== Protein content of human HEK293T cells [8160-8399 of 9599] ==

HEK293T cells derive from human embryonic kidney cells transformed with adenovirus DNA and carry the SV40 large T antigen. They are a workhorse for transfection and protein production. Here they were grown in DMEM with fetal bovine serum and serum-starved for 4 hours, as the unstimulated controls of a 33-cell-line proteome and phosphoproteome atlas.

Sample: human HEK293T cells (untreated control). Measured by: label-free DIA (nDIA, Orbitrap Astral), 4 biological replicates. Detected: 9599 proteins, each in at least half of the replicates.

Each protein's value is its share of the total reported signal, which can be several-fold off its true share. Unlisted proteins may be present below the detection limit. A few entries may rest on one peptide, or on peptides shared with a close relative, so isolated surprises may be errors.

Symbol	Name	Share (ppm)	Seen in
FOXO3B	Forkhead box protein O3B	3.8	4/4
RAB2B	Ras-related protein Rab-2B	3.8	4/4
APLF	Aprataxin and PNK-like factor	3.8	4/4
PPM1E	Protein phosphatase 1E	3.8	4/4
CPE	Carboxypeptidase E	3.8	4/4
ARV1	Protein ARV1	3.8	4/4
ORMDL2	ORM1-like protein 2	3.8	4/4
NKX6-1	Homeobox protein Nkx-6.1	3.8	4/4
DSC2	Desmocollin-2	3.8	4/4
RAB3IL1	Guanine nucleotide exchange factor for Rab-3A	3.7	4/4
MAP3K3	Mitogen-activated protein kinase kinase kinase 3	3.7	4/4
SOX12	Transcription factor SOX-12	3.7	4/4
KIFC3	Kinesin-like protein KIFC3	3.7	4/4
GPATCH3	G patch domain-containing protein 3	3.7	4/4
FAM200C	Protein FAM200C	3.7	4/4
HOXC4	Homeobox protein Hox-C4	3.7	4/4
SDHAF3	Succinate dehydrogenase assembly factor 3, mitochondrial	3.7	4/4
NATD1	Protein NATD1	3.7	4/4
EDEM2	ER degradation-enhancing alpha-mannosidase-like protein 2	3.7	4/4
MTRFR	Mitochondrial translation release factor in rescue	3.7	4/4
SLC35A3	UDP-N-acetylglucosamine transporter	3.7	4/4
MLLT10	Protein AF-10	3.7	4/4
MORC4	MORC family CW-type zinc finger protein 4	3.7	4/4
FERRY3	Ferry endosomal RAB5 effector complex subunit 3	3.7	4/4
LRP8	Low-density lipoprotein receptor-related protein 8	3.7	4/4
ZC4H2	Zinc finger C4H2 domain-containing protein	3.7	4/4
GPATCH2	G patch domain-containing protein 2	3.7	4/4
KLHL13	Kelch-like protein 13	3.7	4/4
ZNF777	Zinc finger protein 777	3.7	4/4
PGLYRP2	N-acetylmuramoyl-L-alanine amidase	3.7	3/4
ZNF618	Zinc finger protein 618	3.7	4/4
RIT1	GTP-binding protein Rit1	3.7	4/4
N4BP2	NEDD4-binding protein 2	3.7	4/4
NADK	NAD kinase	3.7	4/4
BCL2L11	Bcl-2-like protein 11	3.7	4/4
BCLAF3	BCLAF1 and THRAP3 family member 3	3.7	4/4
UMAD1	UBAP1-MVB12-associated (UMA)-domain containing protein 1	3.7	4/4
MTRF1	Peptide chain release factor 1, mitochondrial	3.7	4/4
SRGAP1	SLIT-ROBO Rho GTPase-activating protein 1	3.7	4/4
SIM2	Single-minded homolog 2	3.7	4/4
MAP2K5	Dual specificity mitogen-activated protein kinase kinase 5	3.7	4/4
OTUB2	Ubiquitin thioesterase OTUB2	3.7	4/4
JAM2	Junctional adhesion molecule B	3.7	4/4
RNF11	RING finger protein 11	3.7	4/4
FUNDC1	FUN14 domain-containing protein 1	3.7	4/4
PWWP3B	PWWP domain-containing DNA repair factor 3B	3.7	4/4
PCNX4	Pecanex-like protein 4	3.7	4/4
FLT4	Vascular endothelial growth factor receptor 3	3.7	4/4
HYAL2	Hyaluronidase-2	3.7	4/4
SHLD3	Shieldin complex subunit 3	3.7	4/4
KIF3C	Kinesin-like protein KIF3C	3.6	4/4
GPM6A	Neuronal membrane glycoprotein M6-a	3.6	4/4
ZNHIT1	Zinc finger HIT domain-containing protein 1	3.6	4/4
TMEM183A	Transmembrane protein 183A	3.6	4/4
ADCK1	AarF domain-containing protein kinase 1	3.6	4/4
TTC31	Tetratricopeptide repeat protein 31	3.6	4/4
WNK3	Serine/threonine-protein kinase WNK3	3.6	4/4
MRNIP	MRN complex-interacting protein	3.6	4/4
ZBTB34	Zinc finger and BTB domain-containing protein 34	3.6	4/4
RBL2	Retinoblastoma-like protein 2	3.6	4/4
MED21	Mediator of RNA polymerase II transcription subunit 21	3.6	4/4
HPCAL4	Hippocalcin-like protein 4	3.6	4/4
PMAIP1	Phorbol-12-myristate-13-acetate-induced protein 1	3.6	4/4
PAGR1	PAXIP1-associated glutamate-rich protein 1	3.6	4/4
GAS1	Growth arrest-specific protein 1	3.6	4/4
MBTPS1	Membrane-bound transcription factor site-1 protease	3.6	4/4
LRIG2	Leucine-rich repeats and immunoglobulin-like domains protein 2	3.6	4/4
PCDH9	Protocadherin-9	3.6	4/4
POTEF	POTE ankyrin domain family member F	3.6	4/4
RAD54L	DNA repair and recombination protein RAD54-like	3.6	4/4
SGMS1	Phosphatidylcholine:ceramide cholinephosphotransferase 1	3.6	4/4
ZSWIM1	Zinc finger SWIM domain-containing protein 1	3.6	4/4
METTL25	Probable methyltransferase-like protein 25	3.6	4/4
BTBD10	BTB/POZ domain-containing protein 10	3.6	4/4
ATF6	Cyclic AMP-dependent transcription factor ATF-6 alpha	3.6	4/4
ZBED5	Zinc finger BED domain-containing protein 5	3.6	4/4
ASNSD1	Asparagine synthetase domain-containing protein 1	3.6	4/4
MTERF2	Transcription termination factor 2, mitochondrial	3.6	4/4
FANCE	Fanconi anemia group E protein	3.6	4/4
STX2	Syntaxin-2	3.6	4/4
AKAP7	A-kinase anchor protein 7 isoform gamma	3.6	4/4
MACIR	Macrophage immunometabolism regulator	3.6	4/4
MAPKAPK5	MAP kinase-activated protein kinase 5	3.6	4/4
SULF2	Extracellular sulfatase Sulf-2	3.6	4/4
TK2	Thymidine kinase 2, mitochondrial	3.6	4/4
RHBDF1	Inactive rhomboid protein 1	3.6	4/4
CEBPA	CCAAT/enhancer-binding protein alpha	3.6	4/4
PPP1R14A	Protein phosphatase 1 regulatory subunit 14A	3.6	4/4
PLEKHO1	Pleckstrin homology domain-containing family O member 1	3.6	4/4
HEXD	Hexosaminidase D	3.6	4/4
KCNQ5	Potassium voltage-gated channel subfamily KQT member 5	3.6	4/4
SLF2	SMC5-SMC6 complex localization factor protein 2	3.6	4/4
ZBTB4	Zinc finger and BTB domain-containing protein 4	3.6	4/4
PLAGL1	Zinc finger protein PLAGL1	3.6	4/4
SLX4IP	Protein SLX4IP	3.6	4/4
KLHDC3	Kelch domain-containing protein 3	3.6	4/4
GPSM2	G-protein-signaling modulator 2	3.6	4/4
MIGA1	Mitoguardin 1	3.6	4/4
TENT4A	Terminal nucleotidyltransferase 4A	3.5	4/4
RBM20	RNA-binding protein 20	3.5	4/4
KLHL5	Kelch-like protein 5	3.5	4/4
ZNF189	Zinc finger protein 189	3.5	4/4
DNAJC25	DnaJ homolog subfamily C member 25	3.5	4/4
PHF12	PHD finger protein 12	3.5	4/4
SMYD4	Protein-lysine N-methyltransferase SMYD4	3.5	4/4
ITFG2	KICSTOR complex protein ITFG2	3.5	4/4
ALOX12B	Arachidonate 12-lipoxygenase, 12R-type	3.5	4/4
KCTD20	BTB/POZ domain-containing protein KCTD20	3.5	4/4
SASH1	SAM and SH3 domain-containing protein 1	3.5	4/4
FOXO3	Forkhead box protein O3	3.5	4/4
SPPL3	Signal peptide peptidase-like 3	3.5	4/4
TXNDC11	Thioredoxin domain-containing protein 11	3.5	4/4
TGFBR1	TGF-beta receptor type-1	3.5	4/4
MTMR8	Phosphatidylinositol-3,5-bisphosphate 3-phosphatase MTMR8	3.5	4/4
ALPL	Alkaline phosphatase, tissue-nonspecific isozyme	3.5	4/4
LRIG3	Leucine-rich repeats and immunoglobulin-like domains protein 3	3.5	4/4
ZNF827	Zinc finger protein 827	3.5	4/4
ABCA5	Cholesterol transporter ABCA5	3.5	4/4
ZSWIM7	Zinc finger SWIM domain-containing protein 7	3.5	4/4
ZMYM6	Zinc finger MYM-type protein 6	3.5	4/4
JRKL	Jerky protein homolog-like	3.5	4/4
SMPDL3A	Cyclic GMP-AMP phosphodiesterase SMPDL3A	3.5	4/4
NEK2	Serine/threonine-protein kinase Nek2	3.5	4/4
HS6ST2	Heparan-sulfate 6-O-sulfotransferase 2	3.5	4/4
KIF5A	Kinesin heavy chain isoform 5A	3.5	4/4
BTBD1	BTB/POZ domain-containing protein 1	3.5	4/4
ZNF184	Zinc finger protein 184	3.5	4/4
CNEP1R1	Nuclear envelope phosphatase-regulatory subunit 1	3.5	4/4
KLHL36	Kelch-like protein 36	3.5	4/4
ZNF273	Zinc finger protein 273	3.5	4/4
CYTH3	Cytohesin-3	3.5	4/4
ZSCAN26	Zinc finger and SCAN domain-containing protein 26	3.5	4/4
HMBOX1	Homeobox-containing protein 1	3.5	4/4
PPARD	Peroxisome proliferator-activated receptor delta	3.5	4/4
PARP9	Protein mono-ADP-ribosyltransferase PARP9	3.5	4/4
H1-6	Histone H1t	3.5	4/4
TMEM161A	Transmembrane protein 161A	3.4	4/4
TMEM94	Transmembrane protein 94	3.4	4/4
FBXL8	F-box/LRR-repeat protein 8	3.4	4/4
MGAT5B	Alpha-1,6-mannosylglycoprotein 6-beta-N-acetylglucosaminyltransferase B	3.4	4/4
RADIL	Ras-associating and dilute domain-containing protein	3.4	4/4
C6orf136	Uncharacterized protein C6orf136	3.4	4/4
ZC3H10	Zinc finger CCCH domain-containing protein 10	3.4	4/4
CCDC85B	Coiled-coil domain-containing protein 85B	3.4	4/4
DIPK1A	Divergent protein kinase domain 1A	3.4	4/4
SPATA2	Spermatogenesis-associated protein 2	3.4	4/4
TTC9	Tetratricopeptide repeat protein 9A	3.4	3/4
SLC9A7	Sodium/hydrogen exchanger 7	3.4	4/4
E4F1	Transcription factor E4F1	3.4	4/4
DTWD1	tRNA-uridine aminocarboxypropyltransferase 1	3.4	4/4
KAZN	Kazrin	3.4	4/4
B3GNT2	N-acetyllactosaminide beta-1,3-N-acetylglucosaminyltransferase 2	3.4	4/4
ANKH	Mineralization regulator ANKH	3.4	4/4
JMJD8	JmjC domain-containing protein 8	3.4	4/4
H2BC18/H2BC9	Histone H2B type 2-F	3.4	4/4
SLC11A2	Natural resistance-associated macrophage protein 2	3.4	4/4
KRT222	Keratin-like protein KRT222	3.4	4/4
IMMP2L	Mitochondrial inner membrane protease subunit 2	3.4	3/4
TUBD1	Tubulin delta chain	3.4	4/4
SNRNP35	U11/U12 small nuclear ribonucleoprotein 35 kDa protein	3.4	4/4
MAN2B2	Epididymis-specific alpha-mannosidase	3.4	4/4
DPY19L3	Protein C-mannosyl-transferase DPY19L3	3.4	4/4
ST3GAL6	Type 2 lactosamine alpha-2,3-sialyltransferase	3.4	4/4
MATK	Megakaryocyte-associated tyrosine-protein kinase	3.4	4/4
NFATC4	Nuclear factor of activated T-cells, cytoplasmic 4	3.4	4/4
MMAA	Methylmalonic aciduria type A protein, mitochondrial	3.4	4/4
CNST	Consortin	3.4	4/4
CTTNBP2	Cortactin-binding protein 2	3.4	4/4
TMEM129	E3 ubiquitin-protein ligase TM129	3.4	4/4
FAM234B	Protein FAM234B	3.4	4/4
PEMT	Phosphatidylethanolamine N-methyltransferase	3.4	4/4
ZBTB12	Zinc finger and BTB domain-containing protein 12	3.3	4/4
FGFR3	Fibroblast growth factor receptor 3	3.3	4/4
ZBTB48	Zinc finger and BTB domain-containing protein 48	3.3	4/4
ZNF654	Zinc finger protein 654	3.3	4/4
PPP1R14C	Protein phosphatase 1 regulatory subunit 14C	3.3	4/4
PDE4A	3',5'-cyclic-AMP phosphodiesterase 4A	3.3	4/4
PTPN18	Tyrosine-protein phosphatase non-receptor type 18	3.3	4/4
CCDC77	Coiled-coil domain-containing protein 77	3.3	4/4
PROSER3	Proline and serine-rich protein 3	3.3	4/4
SNX25	Sorting nexin-25	3.3	4/4
MFSD3	Major facilitator superfamily domain-containing protein 3	3.3	4/4
CCDC32	Coiled-coil domain-containing protein 32	3.3	4/4
HYLS1	Centriolar and ciliogenesis-associated protein HYLS1	3.3	4/4
DDIT4	DNA damage-inducible transcript 4 protein	3.3	4/4
DISC1	Disrupted in schizophrenia 1 protein	3.3	4/4
REEP2	Receptor expression-enhancing protein 2	3.3	4/4
DGKQ	Diacylglycerol kinase theta	3.3	4/4
TRIM13	E3 ubiquitin-protein ligase TRIM13	3.3	4/4
UNC5B	Netrin receptor UNC5B	3.3	4/4
FOXC1	Forkhead box protein C1	3.3	4/4
GPATCH2L	G patch domain-containing protein 2-like	3.3	4/4
PWWP2B	PWWP domain-containing protein 2B	3.3	4/4
ANAPC13	Anaphase-promoting complex subunit 13	3.3	4/4
SLC9A2	Sodium/hydrogen exchanger 2	3.3	4/4
NIPSNAP3B	Protein NipSnap homolog 3B	3.3	4/4
FBXL3	F-box/LRR-repeat protein 3	3.3	4/4
PABIR2	PABIR family member 2	3.3	4/4
ARID5B	AT-rich interactive domain-containing protein 5B	3.3	4/4
HOMEZ	Homeobox and leucine zipper protein Homez	3.3	4/4
CRLS1	Cardiolipin synthase (CMP-forming)	3.3	4/4
LRRC28	Leucine-rich repeat-containing protein 28	3.3	4/4
HOXB13	Homeobox protein Hox-B13	3.3	4/4
APBA3	Amyloid-beta A4 precursor protein-binding family A member 3	3.3	4/4
HOXA13	Homeobox protein Hox-A13	3.3	4/4
PEX2	Peroxisome biogenesis factor 2	3.3	4/4
DEAF1	Deformed epidermal autoregulatory factor 1 homolog	3.3	4/4
THAP3	THAP domain-containing protein 3	3.3	4/4
CNN1	Calponin-1	3.3	2/4
ABCC10	ATP-binding cassette sub-family C member 10	3.3	4/4
CDCA7	Cell division cycle-associated protein 7	3.3	4/4
DCAF12	DDB1- and CUL4-associated factor 12	3.3	4/4
SNAPC2	snRNA-activating protein complex subunit 2	3.3	4/4
DGCR6	Protein DGCR6	3.3	4/4
TESK2	Dual specificity testis-specific protein kinase 2	3.3	4/4
PLCD1	1-phosphatidylinositol 4,5-bisphosphate phosphodiesterase delta-1	3.3	4/4
CCDC34	Coiled-coil domain-containing protein 34	3.3	4/4
MLLT6	Protein AF-17	3.3	4/4
PCSK6	Proprotein convertase subtilisin/kexin type 6	3.3	4/4
TCAF2	TRPM8 channel-associated factor 2	3.3	4/4
GLRX2	Glutaredoxin-2, mitochondrial	3.2	4/4
TCHP	Trichoplein keratin filament-binding protein	3.2	4/4
NIPA1	Magnesium transporter NIPA1	3.2	4/4
PPP1R3E	Protein phosphatase 1 regulatory subunit 3E	3.2	4/4
RAB3A	Ras-related protein Rab-3A	3.2	4/4
MANEAL	Glycoprotein endo-alpha-1,2-mannosidase-like protein	3.2	4/4
WWC2	Protein WWC2	3.2	4/4
FAM199X	Protein FAM199X	3.2	4/4
AIRIM	AFG2-interacting ribosome maturation factor	3.2	4/4
DSC3	Desmocollin-3	3.2	4/4
KRT9	Keratin, type I cytoskeletal 9	3.2	3/4
ATG14	Beclin 1-associated autophagy-related key regulator	3.2	4/4
SYNGR3	Synaptogyrin-3	3.2	4/4
BARX1	Homeobox protein BarH-like 1	3.2	4/4
TROAP	Tastin	3.2	4/4
SNAPC1	snRNA-activating protein complex subunit 1	3.2	4/4
KIAA0753	Protein moonraker	3.2	4/4
TAF13	Transcription initiation factor TFIID subunit 13	3.2	4/4
BTG3	Protein BTG3	3.2	4/4
MEIS2	Homeobox protein Meis2	3.2	4/4